## Iron-sulfur cluster assembly 1 homolog, mitochondrial (CELE_Y39B6A.3), Caenorhabditis elegans

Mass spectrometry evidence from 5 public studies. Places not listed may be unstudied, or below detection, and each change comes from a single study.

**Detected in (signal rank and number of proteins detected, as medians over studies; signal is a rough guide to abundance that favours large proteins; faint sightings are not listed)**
- larva | #2100 of 3300 (1 study)
- whole body | #2900 of 5100 (2 studies, 2700 to 3100)
- whole animal | #4000 of 6000 (1 study)

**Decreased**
- day 6 vs day 0, wild type — insoluble protein aggregates from Caenorhabditis elegans — quantified only in wt D0 (n=3)
- adult day 12 vs adult day 2, both control RNAi — whole adult Caenorhabditis elegans worms fed E. coli HT115 — 3.3-fold (n=5)